**Dmel\CG12945 – FI11941p in Drosophila melanogaster**

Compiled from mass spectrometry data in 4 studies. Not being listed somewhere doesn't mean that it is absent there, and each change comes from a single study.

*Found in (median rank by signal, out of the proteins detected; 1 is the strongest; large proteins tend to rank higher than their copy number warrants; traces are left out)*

• S2R+ cells  #2100 of 4200 (1 study)
• larva  #2400 of 5000 (1 study)
• prepupa  #3700 of 6900 (1 study)

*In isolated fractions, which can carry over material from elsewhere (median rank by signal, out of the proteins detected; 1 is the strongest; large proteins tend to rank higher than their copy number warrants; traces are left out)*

• S2 cells, lipid droplets  #520 of 4100 (1 study)

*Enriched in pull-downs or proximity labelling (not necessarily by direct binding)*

• dSTING-MiniTurbo pull-down vs EGFP control — streptavidin pull-downs of biotinylated proteins from Drosophila S2 cells — 18x (n=6)